**Neutral metalloproteinase (SCO2529), Streptomyces coelicolor**

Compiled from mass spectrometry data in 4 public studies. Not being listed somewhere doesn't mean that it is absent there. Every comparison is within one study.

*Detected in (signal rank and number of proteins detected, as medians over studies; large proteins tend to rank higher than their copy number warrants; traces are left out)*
* cultured cells; rank 690 of 1900 (4 studies, 41 to 970)

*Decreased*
* strain 2H1A vs wild type, in Streptomyces coelicolor colonies grown on SFM agar: 1.6-fold (n=3)
* strain 2H1I vs wild type, in Streptomyces coelicolor colonies grown on SFM agar: 13-fold (n=3)
* strain 8H1B vs wild type, in Streptomyces coelicolor colonies grown on SFM agar: 3.2-fold (n=3)
* strain 9H1A vs wild type, in Streptomyces coelicolor colonies grown on SFM agar: 41-fold (n=3)
* strain 9H1B vs wild type, in Streptomyces coelicolor colonies grown on SFM agar: 3.2-fold (n=3)